**NERD1 FG-GAP repeat-containing protein, Arabidopsis thaliana**

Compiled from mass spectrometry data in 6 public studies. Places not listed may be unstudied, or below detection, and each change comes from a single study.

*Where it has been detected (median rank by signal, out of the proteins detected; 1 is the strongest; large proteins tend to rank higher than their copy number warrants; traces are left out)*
* seed | rank 2100 of 7800 (1 study)
* mature pollen | rank 2300 of 3700 (1 study)
* seedling | rank 3400 of 5800 (1 study)

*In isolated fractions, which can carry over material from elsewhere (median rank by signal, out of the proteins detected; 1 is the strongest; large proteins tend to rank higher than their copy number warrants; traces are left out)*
* seed, polysomes | rank 380 of 5300 (1 study)
* seed, monosomes | rank 620 of 6300 (1 study)
* inflorescence, nuclei-enriched extract | rank 810 of 3200 (1 study)

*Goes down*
* seeds of Arabidopsis thaliana accession Col-0; imbibed (48 h) vs after-ripened seeds, monosomal fraction: 4.8x (n=3)
* seeds of Arabidopsis thaliana accession Cvi-0; imbibed (48 h) vs after-ripened seeds, monosomal fraction: 3.1x (n=3)

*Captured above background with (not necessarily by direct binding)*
* streptavidin pull-downs from roots of Arabidopsis thaliana seedlings fed biotin; CASP1-TurboID vs cytosolic TurboID: quantified only in CASP1-TurboID (n=3)